Homo sapiens ECH1 Delta(3,5)-Delta(2,4)-dienoyl-CoA isomerase, mitochondrial (entries 1 to 256 of 1281)

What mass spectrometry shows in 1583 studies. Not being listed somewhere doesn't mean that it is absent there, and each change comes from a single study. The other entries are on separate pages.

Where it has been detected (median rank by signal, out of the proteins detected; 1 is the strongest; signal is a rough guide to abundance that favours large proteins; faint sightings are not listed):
mammary xenograft tumor (Homo sapiens with Mus musculus) [rank 78 of 8100 (1 study)]
left ventricle myocardium [rank 63 of 2700 (3 studies, 57 to 110)]
prostate tumor orthograft (Homo sapiens with Mus musculus) [rank 67 of 3000 (1 study)]
right ventricle myocardium [rank 65 of 2600 (1 study)]
induced hepatocytes [rank 97 of 5900 (1 study)]
primary hepatocytes [rank 100 of 4900 (3 studies, 96 to 110)]
soleus muscle [rank 98 of 4700 (2 studies, 80 to 120)]
small intestine epithelium [rank 45 of 890 (1 study)]
Calu-3 cells [rank 140 of 7400 (2 studies, 110 to 180)]
kidney tubulointerstitium [rank 150 of 6800 (1 study)]
hepatocytes [rank 110 of 3500 (7 studies, 73 to 120)]
myocardium [rank 95 of 2800 (1 study)]
kidney cortex [rank 120 of 4600 (2 studies, 110 to 140)]
LNCaP cells [rank 130 of 5000 (8 studies, middle half 85 to 180)]
left atrium [rank 140 of 5300 (1 study)]
choroid plexus organoids [rank 150 of 6300 (1 study)]
RH36 cells [rank 120 of 4300 (1 study)]
left ventricle [rank 130 of 5000 (5 studies, 97 to 170)]
prostate tumor xenograft [rank 77 of 1500 (1 study)]
LNCaP AI cells [rank 160 of 6700 (1 study)]
interventricular septum [rank 150 of 5400 (1 study)]
AML blasts [rank 160 of 5800 (2 studies, 100 to 210)]
Calu-3 cells (Homo sapiens with Severe acute respiratory syndrome coronavirus 2) [rank 180 of 7400 (4 studies, 160 to 760)]
kidney [rank 110 of 2700 (10 studies, middle half 97 to 140)]
peripheral blood AML blasts [rank 160 of 5500 (1 study)]
differentiated neurons [rank 120 of 3200 (1 study)]
peripheral blood leukemia cells [rank 170 of 5600 (3 studies, 140 to 250)]
intestinal organoid monolayers (Homo sapiens with microbial community) [rank 180 of 6300 (1 study)]
SU.86.86 cells [rank 210 of 7900 (1 study)]
2-cell embryo [rank 180 of 6100 (1 study)]
occipital artery [rank 150 of 4200 (1 study)]
right atrium [rank 170 of 5200 (2 studies, 120 to 230)]
pancreatic cancer cell lines [rank 140 of 3500 (1 study)]
patient-derived tumoroids [rank 200 of 6600 (1 study)]
heart left ventricle [rank 140 of 3100 (5 studies, 87 to 230)]
hepatocyte spheroids [rank 140 of 3200 (3 studies, 130 to 140)]
rectal cancer [rank 160 of 4000 (1 study)]
PANC-1 cells [rank 160 of 3800 (10 studies, middle half 100 to 180)]
KM12C cells [rank 220 of 6800 (1 study)]
colon goblet cells [rank 220 of 6800 (1 study)]
MUTZ-3 cells [rank 180 of 4200 (1 study)]
adrenal gland [rank 220 of 6300 (3 studies, 140 to 380)]
TT cells [rank 250 of 8100 (1 study)]
liver [rank 190 of 4700 (21 studies, middle half 110 to 230)]
Ewing sarcoma xenograft tumors (Homo sapiens with Mus musculus) [rank 210 of 5600 (1 study)]
germinal vesicle oocytes [rank 230 of 6000 (1 study)]
heart [rank 140 of 2400 (6 studies, 79 to 190)]
LS180 cells [rank 310 of 11000 (1 study)]
MV4-11 cells [rank 240 of 6300 (6 studies, 160 to 360)]
brown adipocytes [rank 170 of 3100 (1 study)]
A549 cells (Homo sapiens with Human adenovirus C serotype 5) [rank 230 of 5600 (1 study)]
lung adenocarcinoma cells [rank 230 of 5600 (3 studies, 210 to 480)]
WaGa cells (Homo sapiens with Merkel cell polyomavirus) [rank 200 of 4200 (1 study)]
mature monocyte-derived dendritic cells (Homo sapiens with human herpesvirus 2) [rank 190 of 3800 (1 study)]
jejunal enterocytes [rank 250 of 6200 (1 study)]
22Rv1 cells [rank 230 of 5100 (9 studies, middle half 190 to 480)]
monocyte-derived mature dendritic cells (Homo sapiens with Human alphaherpesvirus 2) [rank 200 of 3900 (1 study)]
OCI cells [rank 180 of 2900 (1 study)]
jejunal mucosa [rank 260 of 6400 (1 study)]
LP-1 cells [rank 300 of 8100 (1 study)]
prostate cancer organoids [rank 280 of 7100 (1 study)]
acute myeloid leukemia cells [rank 220 of 4300 (1 study)]
CD8+ T cell clones [rank 180 of 2800 (1 study)]
HepaRG cells [rank 160 of 2200 (3 studies, 150 to 210)]
mature monocyte-derived dendritic cells (Homo sapiens with human herpesvirus 1) [rank 210 of 3800 (1 study)]
mobilized peripheral blood CD34+ cells [rank 310 of 8300 (1 study)]
KM12SM cells [rank 280 of 6700 (1 study)]
medulloblastoma tumor [rank 320 of 8300 (1 study)]
monocyte-derived mature dendritic cells (Homo sapiens with Human alphaherpesvirus 1) [rank 220 of 3900 (1 study)]
liver metastasis [rank 300 of 7000 (1 study)]
bone marrow [rank 220 of 3800 (2 studies, 170 to 270)]
chronic lymphocytic leukemia cells [rank 220 of 3800 (3 studies, 160 to 290)]
CD34+ hematopoietic stem/progenitor cells [rank 300 of 7000 (1 study)]
PeTa cells [rank 220 of 3700 (1 study)]
leukemic stem/progenitor cells [rank 320 of 7800 (1 study)]
3D bone model [rank 210 of 3300 (1 study)]
MM6 cells [rank 280 of 5900 (1 study)]
temporal artery [rank 240 of 4200 (1 study)]
granulosa cells [rank 240 of 4000 (4 studies, 190 to 450)]
intestinal epithelial cell monolayers [rank 280 of 5500 (1 study)]
placenta [rank 150 of 1600 (3 studies, 150 to 300)]
LGG275 astrocytoma cells [rank 280 of 5300 (1 study)]
jejunal enteroids [rank 310 of 6700 (1 study)]
proximal tubular epithelial cells [rank 300 of 6400 (1 study)]
PSN1 cells [rank 360 of 8900 (1 study)]
Mono-Mac-6 cells [rank 300 of 6000 (1 study)]
cultured cancer cells [rank 360 of 8300 (1 study)]
NCI-H660 cells [rank 380 of 9500 (1 study)]
iPSC-derived cardioids [rank 270 of 4600 (1 study)]
ME-1 cells [rank 300 of 5800 (1 study)]
skeletal muscle [rank 180 of 2100 (17 studies, middle half 150 to 230)]
CD4+ CAR-T cells [rank 280 of 5100 (1 study)]
Merkel cell carcinoma xenograft tumor (Homo sapiens with Mus musculus) [rank 410 of 11000 (1 study)]
OVCAR-3 cells [rank 340 of 7300 (3 studies, 210 to 580)]
LS174T cells [rank 280 of 4700 (2 studies, 220 to 330)]
bone marrow plasma cells [rank 280 of 4900 (2 studies, 230 to 340)]
adrenal medulla [rank 200 of 2400 (1 study)]
retinal pigment epithelium [rank 350 of 7100 (1 study)]
cultured adipocytes [rank 330 of 6000 (1 study)]
OPM-2 cells [rank 380 of 8100 (1 study)]
cervical squamous cell carcinoma cells [rank 340 of 6300 (1 study)]
A549-hACE2 cells [rank 350 of 6700 (1 study)]
A549 cells [rank 340 of 6200 (31 studies, middle half 270 to 490)]
monocytes (Homo sapiens with Zika virus) [rank 230 of 2800 (1 study)]
NCI-H838 cells [rank 240 of 3100 (1 study)]
bone marrow leukemic blasts [rank 200 of 2200 (1 study)]
AML cells [rank 330 of 5800 (4 studies, 190 to 750)]
NIH:OVCAR-3 cells [rank 310 of 4900 (1 study)]
right atrial appendage [rank 280 of 3900 (1 study)]
RMG-1 cells [rank 220 of 2500 (1 study)]
mature monocyte-derived dendritic cells [rank 270 of 3800 (1 study)]
medulloblastoma [rank 390 of 7700 (2 studies, 300 to 490)]
blastocyst [rank 340 of 5800 (1 study)]
monocyte-derived mature dendritic cells [rank 280 of 3900 (1 study)]
thoracic aorta [rank 380 of 6800 (1 study)]
A549 cells (Homo sapiens with Influenza A virus) [rank 390 of 7100 (4 studies, 260 to 420)]
MOLT-4 cells [rank 340 of 5600 (2 studies, 280 to 410)]
NCI-H292 cells [rank 210 of 2000 (1 study)]
proximal colon [rank 180 of 1600 (1 study)]
astrocytes (Homo sapiens with Human immunodeficiency virus 1 with Severe acute respiratory syndrome coronavirus 2) [rank 360 of 5600 (1 study)]
ascending colon [rank 230 of 2300 (1 study)]
CD34+ bone marrow cells [rank 310 of 4100 (1 study)]
liver spheroids [rank 290 of 3700 (2 studies, 200 to 380)]
MDA-MB-415 cells [rank 310 of 4000 (1 study)]
A549-hACE2 cells (Homo sapiens with Severe acute respiratory syndrome coronavirus 2) [rank 400 of 6700 (1 study)]
HepAD38 cells [rank 320 of 4400 (1 study)]
SeAx cells [rank 290 of 3500 (1 study)]
tubulointerstitium [rank 180 of 1300 (1 study)]
enteroids [rank 390 of 6300 (1 study)]
skin tumor [rank 400 of 6500 (1 study)]
VCaP cells [rank 400 of 6300 (2 studies, 360 to 430)]
PLB-985 cells [rank 380 of 5900 (1 study)]
U1 cells (Homo sapiens with Human immunodeficiency virus 1) [rank 400 of 6400 (1 study)]
hepatocyte-like cells [rank 290 of 3300 (1 study)]
Huh7 cells (Homo sapiens with MERS coronavirus) [rank 420 of 6900 (1 study)]
iPSC-derived astrocytes [rank 420 of 6800 (4 studies, 120 to 930)]
EOL-1 cells [rank 390 of 5900 (1 study)]
HEK293 Flp-In cells [rank 470 of 8400 (1 study)]
cardiac organoids [rank 370 of 5200 (2 studies, 330 to 410)]
bile duct [rank 350 of 4600 (1 study)]
astrocytes (Homo sapiens with Severe acute respiratory syndrome coronavirus 2) [rank 390 of 5600 (1 study)]
RD cells [rank 450 of 7700 (2 studies, 160 to 740)]
H1299 cells [rank 440 of 7300 (3 studies, 360 to 1100)]
terminal ileum [rank 200 of 1500 (1 study)]
Huh7 cells (Homo sapiens with SARS coronavirus) [rank 420 of 6500 (1 study)]
ovarian carcinoma [rank 350 of 4400 (1 study)]
NCM460 cells [rank 190 of 1300 (1 study)]
TEX cells [rank 440 of 6800 (1 study)]
Ewing sarcoma cells [rank 450 of 7300 (1 study)]
ML-2 cells [rank 400 of 5800 (1 study)]
iPSC-derived cardiac cells [rank 440 of 6800 (1 study)]
C3A cells [rank 310 of 3400 (1 study)]
UPMM2 cells [rank 290 of 3000 (1 study)]
skin mast cells [rank 290 of 2900 (1 study)]
UT-7 cells [rank 410 of 5900 (1 study)]
gastric cancer cell lines [rank 470 of 7500 (1 study)]
exocrine pancreas [rank 410 of 5800 (2 studies, 320 to 500)]
arterial media [rank 140 of 670 (1 study)]
left atrial appendage [rank 250 of 2200 (1 study)]
CD4+ T cells [rank 390 of 5200 (4 studies, 250 to 690)]
skin-derived mast cells [rank 350 of 4100 (1 study)]
endometrium [rank 340 of 4000 (1 study)]
visceral adipose tissue [rank 260 of 2300 (3 studies, 140 to 380)]
MDA-MB-468 cells [rank 410 of 5600 (5 studies, 330 to 660)]
placental villi (Homo sapiens with Zika virus) [rank 310 of 3200 (1 study)]
pancreatic cancer cells [rank 440 of 6300 (3 studies, 95 to 750)]
lymphoma cell lines [rank 530 of 9100 (1 study)]
PANC-1 and stellate cell co-culture [rank 260 of 2200 (1 study)]
placental villi [rank 320 of 3200 (1 study)]
liver microtissues [rank 200 of 1300 (1 study)]
BT-474 cells [rank 430 of 5800 (4 studies, 110 to 560)]
hematopoietic stem cells [rank 330 of 3500 (1 study)]
distal colon [rank 220 of 1600 (1 study)]
HepG2 cells [rank 440 of 5800 (21 studies, middle half 320 to 550)]
JJN-3 cells [rank 520 of 8400 (1 study)]
vertebra [rank 440 of 5700 (1 study)]
memory T cells [rank 430 of 5500 (1 study)]
H1944 cells [rank 300 of 2700 (1 study)]
adipocytes [rank 350 of 3700 (2 studies, 340 to 370)]
metastatic pancreatic ductal adenocarcinoma tumor [rank 480 of 7000 (1 study)]
subcutaneous adipose tissue [rank 320 of 3100 (4 studies, 130 to 800)]
Flp-In T-REx 293 cells [rank 530 of 8300 (1 study)]
pancreatic neuroendocrine neoplasm [rank 490 of 7000 (1 study)]
UMRC-2 cells [rank 290 of 2400 (1 study)]
THP-1 cells [rank 390 of 4400 (20 studies, middle half 210 to 520)]
N/TERT-1 keratinocytes [rank 490 of 6900 (1 study)]
intermediate monocytes [rank 380 of 4100 (1 study)]
Jurkat cells [rank 450 of 5600 (19 studies, middle half 390 to 750)]
brainstem organoids [rank 330 of 3000 (1 study)]
breast tumor [rank 340 of 3200 (9 studies, middle half 290 to 460)]
pancreatic duct-like organoids [rank 440 of 5200 (2 studies, 320 to 560)]
anus [rank 310 of 2600 (1 study)]
Caki-2 cells [rank 280 of 2100 (2 studies, 160 to 400)]
OE19 cells [rank 350 of 3200 (1 study)]
SET-2 cells [rank 470 of 5900 (1 study)]
tumor-associated macrophages [rank 420 of 4700 (2 studies, 360 to 490)]
BT-20 cells [rank 480 of 6000 (2 studies, 400 to 560)]
lung microvascular endothelial cells [rank 420 of 4600 (1 study)]
HCC827 cells [rank 420 of 4500 (2 studies, 190 to 640)]
Huh7 cells [rank 520 of 6900 (13 studies, middle half 340 to 760)]
duodenum [rank 230 of 1300 (2 studies, 210 to 240)]
tumor [rank 490 of 6200 (1 study)]
adipose tissue mast cells [rank 340 of 3000 (1 study)]
synovial membrane [rank 520 of 7000 (1 study)]
SK-MEL-28 cells [rank 520 of 7000 (2 studies, 450 to 600)]
imBMEP-A cells [rank 370 of 3500 (1 study)]
RPMI-8226 cells [rank 440 of 4900 (3 studies, 430 to 540)]
NALM-6 cells [rank 570 of 8100 (1 study)]
OCI-AML3 cells [rank 420 of 4300 (3 studies, 320 to 670)]
NCI-H23 cells [rank 470 of 5400 (2 studies, 320 to 610)]
KARPAS-45 cells [rank 370 of 3400 (1 study)]
nasal epithelium ALI culture [rank 420 of 4300 (1 study)]
pelvis [rank 470 of 5400 (1 study)]
prostate [rank 320 of 2500 (4 studies, 230 to 500)]
iPSC-derived cardiomyocytes [rank 440 of 4600 (8 studies, middle half 340 to 590)]
THP-1 cells (Homo sapiens with Semliki Forest virus) [rank 450 of 4900 (1 study)]
melanoma [rank 550 of 7300 (3 studies, 320 to 1300)]
CaOV3 cells [rank 460 of 5000 (1 study)]
H4 cells [rank 460 of 5100 (1 study)]
iPSC-derived endothelial cells [rank 540 of 6700 (1 study)]
neuroepithelial stem cells [rank 370 of 3200 (1 study)]
skeletal muscle fibers [rank 310 of 2200 (7 studies, 150 to 640)]
B-ALL cells [rank 280 of 1800 (1 study)]
thyroid gland [rank 420 of 4000 (3 studies, 410 to 420)]
Huh1 cells [rank 510 of 5900 (2 studies, 440 to 580)]
A549 cells (Homo sapiens with Influenza B virus) [rank 490 of 5300 (1 study)]
D283 Med cells [rank 660 of 9600 (1 study)]
colon mucosa [rank 420 of 3700 (4 studies, 300 to 550)]
SIG-M5 cells [rank 520 of 5800 (1 study)]
iPSC-derived dopaminergic neurons [rank 640 of 8800 (1 study)]
colon [rank 400 of 3500 (10 studies, middle half 340 to 480)]
HL-60 cells [rank 460 of 4600 (6 studies, 290 to 1300)]
Capan-2 cells [rank 340 of 2400 (3 studies, 300 to 780)]
MKN cells [rank 320 of 2200 (1 study)]
placenta barrier model [rank 570 of 7000 (1 study)]
skin organoid epidermis [rank 580 of 7100 (1 study)]
SK-N-SH cells [rank 400 of 3300 (1 study)]
PL-21 cells [rank 520 of 5700 (1 study)]
testis [rank 430 of 3900 (2 studies, 400 to 460)]
olfactory mucosa [rank 400 of 3300 (1 study)]
U937 cells [rank 510 of 5400 (6 studies, 160 to 810)]
type 1 skeletal muscle fibers [rank 300 of 1900 (1 study)]
nasal epithelium ALI culture (Homo sapiens with Severe acute respiratory syndrome coronavirus 2) [rank 460 of 4300 (1 study)]
CD8+ CAR-T cells [rank 570 of 6400 (1 study)]
SKM-1 cells [rank 560 of 6000 (1 study)]
cardiac microtissue [rank 410 of 3300 (1 study)]
HGEK-16 gingival keratinocytes (Homo sapiens with Aggregatibacter actinomycetemcomitans) [rank 410 of 3300 (1 study)]
iPSC-derived skeletal muscle cells [rank 250 of 1200 (1 study)]
hepatic progenitor cells [rank 420 of 3400 (1 study)]
SaOS-2 cells [rank 530 of 5400 (2 studies, 450 to 620)]
trophectoderm-like cells [rank 680 of 8600 (1 study)]
SCC13 cells [rank 480 of 4400 (1 study)]
KM12L4a cells [rank 550 of 5600 (1 study)]
Huh7 xenograft tumor (Homo sapiens with Mus musculus) [rank 490 of 4400 (1 study)]
peripheral blood leukocytes [rank 470 of 4100 (1 study)]
HT-29 cells [rank 630 of 7100 (6 studies, 550 to 1800)]